**Phosphoribosylglycinamide formyltransferase (purN), Bacillus subtilis**

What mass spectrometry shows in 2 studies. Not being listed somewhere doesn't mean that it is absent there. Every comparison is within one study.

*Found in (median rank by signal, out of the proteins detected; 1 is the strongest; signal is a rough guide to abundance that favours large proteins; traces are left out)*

  pellicle biofilm [rank 780 of 2500 (1 study)]
  spores and germinating cells [rank 970 of 1500 (1 study)]

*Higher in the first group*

  20 h vs 8 h of biofilm growth [pellicle biofilm of Bacillus subtilis NCIB 3610]: 1.7× (n=3)